SWC4 (SWR1-complex protein 4), Arabidopsis thaliana

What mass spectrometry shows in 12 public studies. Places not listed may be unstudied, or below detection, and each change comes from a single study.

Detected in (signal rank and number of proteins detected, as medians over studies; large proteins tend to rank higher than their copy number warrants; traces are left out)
whole plant  rank 5300 of 10000 (1 study)
seedling  rank 4000 of 5800 (1 study)
root  rank 4900 of 7800 (2 studies, 4800 to 5100)
seed  rank 4900 of 7800 (1 study)

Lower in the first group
Cvi-0 vs Col-0, imbibed seeds, monosomal fraction [seeds of Arabidopsis thaliana accession Cvi-0 vs seeds of Arabidopsis thaliana accession Col-0]: 7× (n=3)

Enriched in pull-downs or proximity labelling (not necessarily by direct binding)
nuclear TurboID-YFP-NLS vs wild type, both with 50 µM biotin for 3 h [streptavidin pull-downs from 5-day-old Arabidopsis thaliana seedlings]: quantified only in nuclear TbID 3 h (n=3)
GBPL3-TurboID-3HA pull-down vs wild-type control pull-down [streptavidin pull-downs from biotin-treated 7-day-old Arabidopsis thaliana seedlings]: 7.4× (n=2)
ACINUS-TurboID vs TurboID-YFP control [streptavidin pull-downs from 10-day-old Arabidopsis thaliana seedlings]: 2.9× (n=3)
ERC1-TurboID pull-down vs TurboID alone [streptavidin pull-downs of biotinylated proteins from Arabidopsis thaliana seedlings expressing TurboID]: 2.1× (n=3)
CRWN3-TurboID pull-down vs wild-type control [streptavidin pull-downs from one-week-old Arabidopsis thaliana seedlings]: quantified only in CRWN3 bait (n=3)
histone H2B-TurboID pull-down vs nuclear TurboID-YFP control [biotin-labelled streptavidin pull-downs from transgenic Arabidopsis thaliana seedlings expressing nuclear TurboID-YFP]: 4.9× (n=3)